## MYH3 – Myosin-3 in Homo sapiens

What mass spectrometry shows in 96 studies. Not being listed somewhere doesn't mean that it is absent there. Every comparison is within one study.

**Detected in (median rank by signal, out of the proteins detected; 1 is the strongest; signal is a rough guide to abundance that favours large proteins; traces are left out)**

- midbrain organoids; #57 of 6300 (1 study)
- myotubes; #44 of 2500 (3 studies, 32 to 640)
- type 2 skeletal muscle fibers; #53 of 1900 (1 study)
- type 1 skeletal muscle fibers; #63 of 1900 (1 study)
- tonsil; #70 of 2200 (1 study)
- heart; #110 of 4400 (3 studies, 49 to 160)
- appendix; #76 of 2000 (1 study)
- left ventricle; #150 of 5000 (3 studies, 110 to 330)
- skeletal muscle fibers; #110 of 2400 (5 studies, 54 to 340)
- iPSC-derived myoblasts; #170 of 5700 (1 study)
- skeletal muscle organoids; #82 of 920 (1 study)
- interventricular septum; #200 of 5400 (1 study)
- anus; #150 of 2600 (1 study)
- skeletal muscle; #140 of 1900 (15 studies, middle half 82 to 310)
- iPSC-derived skeletal muscle cells; #120 of 1200 (1 study)
- iPSC-derived cardiac cells; #350 of 6800 (1 study)
- right atrium; #320 of 5300 (1 study)
- muscle-tendon tissue; #260 of 3000 (1 study)
- left ventricle myocardium; #270 of 2800 (1 study)
- retinal pigment epithelium; #470 of 7100 (1 study)
- left atrium; #410 of 5300 (1 study)
- oral squamous cell carcinoma; #390 of 4600 (1 study)
- skeletal muscle interstitial fluid; #120 of 380 (1 study)
- feces (microbial community with Homo sapiens); #250 of 1600 (2 studies, 97 to 400)
- soleus muscle; #440 of 4700 (2 studies, 200 to 670)
- iPSC-derived cardiomyocytes; #500 of 6000 (3 studies, 200 to 4500)
- iPSC-derived retinal pigment epithelium; #620 of 7600 (1 study)
- decidua; #310 of 1900 (1 study)
- NP/inner annulus fibrosus; #260 of 990 (1 study)
- skeletal muscle myotubes; #520 of 3400 (2 studies, 160 to 880)
- thyroid; #420 of 2200 (1 study)
- inner annulus fibrosus; #300 of 970 (1 study)
- cardiac organoids; #780 of 5200 (2 studies, 230 to 1300)
- heart left ventricle; #800 of 5500 (3 studies, 640 to 1200)
- left atrial appendage; #570 of 2200 (1 study)
- nucleus pulposus; #360 of 830 (1 study)
- RH36 cells; #890 of 4300 (1 study)
- outer annulus fibrosus; #540 of 1500 (1 study)
- cerebral organoids; #1200 of 6100 (3 studies, 1200 to 1300)
- head and neck squamous cell carcinoma tumor; #1600 of 9200 (1 study)
- honeycomb cyst airway; #1000 of 3500 (1 study)
- teratoma; #1100 of 3400 (1 study)
- OV81.2 cells; #1700 of 7200 (1 study)
- myoblasts (Homo sapiens with Zika virus); #1200 of 3300 (1 study)
- myoblasts; #1200 of 2700 (2 studies, 1000 to 1300)
- fibroblastic foci; #1200 of 2700 (1 study)
- iPSC-derived cardioids; #1500 of 4600 (1 study)
- OV231 cells; #1900 of 7200 (1 study)
- kidney organoids; #1400 of 3400 (1 study)
- VL-17A cells; #1900 of 6100 (1 study)
- cortical neurons; #1100 of 2200 (1 study)
- stem cell-derived cardiomyocyte aggregates; #1600 of 4000 (1 study)
- MO3.13 cells; #1100 of 1700 (1 study)
- OVCAR-3 cells; #2300 of 7300 (1 study)
- HFFF2 cells; #2400 of 6700 (1 study)
- right ventricle myocardium; #1600 of 2600 (1 study)
- hCMEC/D3 cells; #1800 of 3200 (1 study)
- skin-derived mast cells; #2100 of 4100 (1 study)
- metastatic pancreatic ductal adenocarcinoma tumor; #2800 of 7000 (1 study)
- HFFF2 cells (Homo sapiens with Human betaherpesvirus 5); #3300 of 6800 (1 study)
- cerebral cortex; #3300 of 5500 (1 study)
- BT-474 cells; #3200 of 4800 (1 study)
- SEM cells; #4500 of 8100 (1 study)
- LM2 cells; #4400 of 7100 (1 study)
- pancreatic neuroendocrine neoplasm; #4800 of 7000 (1 study)
- SH-SY5Y cells; #5500 of 8700 (1 study)
- prefrontal cortex; #6000 of 8500 (1 study)

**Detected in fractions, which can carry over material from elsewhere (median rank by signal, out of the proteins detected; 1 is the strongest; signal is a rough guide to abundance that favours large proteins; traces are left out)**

- myotubes, culture medium; #51 of 2500 (1 study)
- skeletal muscle, mitochondria-enriched fraction; #87 of 1100 (1 study)
- prefrontal cortex, small extracellular vesicles; #90 of 440 (1 study)
- MCF-12F cells, mitochondria; #540 of 2100 (1 study)
- kidney organoids, extracellular matrix; #810 of 3500 (1 study)

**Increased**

- EBV infection (2 days) vs uninfected — primary B cells isolated from human peripheral blood and cultured — 3.3x (n=3)
- EBV infection (4 days) vs uninfected — primary B cells isolated from human peripheral blood and cultured — 12x (n=3)
- EBV infection (7 days) vs uninfected — primary B cells isolated from human peripheral blood and cultured — 8.6x (n=3)
- EBV infection (14 days) vs uninfected — primary B cells isolated from human peripheral blood and cultured — 8.9x (n=3)
- EBV infection (28 days) vs uninfected — primary B cells isolated from human peripheral blood and cultured — 7.2x (n=3)
- colorectal cancer vs adenoma — colorectal carcinoma tissue vs colorectal adenoma tissue — 1.8x (n=30)
- day 60 vs day 5 of maturation, cTnC D65A mutant — human iPSC-derived cardiomyocytes — 120x (n=3)
- day 34 vs day 22 of differentiation — kidney organoids differentiated from human induced pluripotent stem cells — 12x (n=3)
- differentiation day 2 (48 h) vs proliferating myoblasts (day -1) — immortalized human KM155C25 skeletal muscle satellite cells — 1.7x (n=3)
- differentiation day 3 (72 h) vs proliferating myoblasts (day -1) — immortalized human KM155C25 skeletal muscle satellite cells — 5.5x (n=3)
- differentiation day 4 (96 h) vs proliferating myoblasts (day -1) — immortalized human KM155C25 skeletal muscle satellite cells — 13x (n=3)
- TR-57 (150 nM, 48 h) vs DMSO vehicle — human MDA-MB-231 triple-negative breast cancer cells — 1.5x (n=11)
- PMA vs untreated — human MO3.13 oligodendroglial cell line — 31x (n=3)
- USP18 knockdown vs control siRNA, both in differentiation medium — immortalized human skeletal muscle cells (7304.1 line) in differentiation medium — 2.2x (n=3)
- differentiation medium vs proliferation medium — immortalized human skeletal muscle cells (7304.1 line) in differentiation medium vs immortalized human skeletal muscle cells (7304.1 line) in proliferation medium — 40x (n=3)
- IGF1 supplementation vs none, day 3 of differentiation — primary human myotubes differentiated in culture from skeletal muscle myoblasts in serum-free medium — 5.2x (n=4)
- IGF1 supplementation vs none, day 5 of differentiation — primary human myotubes differentiated in culture from skeletal muscle myoblasts in serum-free medium — 3.4x (n=4)
- IGF1 supplementation vs none, day 7 of differentiation — primary human myotubes differentiated in culture from skeletal muscle myoblasts in serum-free medium — 2.4x (n=4)
- IGF1 supplementation vs none, day 8 of differentiation — primary human myotubes differentiated in culture from skeletal muscle myoblasts in serum-free medium — 2.4x (n=4); this study has 4 more such comparisons
- STAU1 knockdown vs control — human RD embryonal rhabdomyosarcoma cells — 19x (n=3)
- palbociclib 6 days vs 2 days — human RPE1 cells arrested in G1 with palbociclib — 1.3x (n=3)
- enlarged cells vs contact-inhibited cells, both in palbociclib for 6 days — human RPE1 cells arrested in G1 with palbociclib — 1.4x (n=3)

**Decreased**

- 12 h after enzymatic dissociation vs undissociated monolayer — human induced pluripotent stem cell-derived retinal pigment epithelium monolayers — 2.2x (n=3)
- 48 h after enzymatic dissociation vs undissociated monolayer — human induced pluripotent stem cell-derived retinal pigment epithelium monolayers — 2.2x (n=3)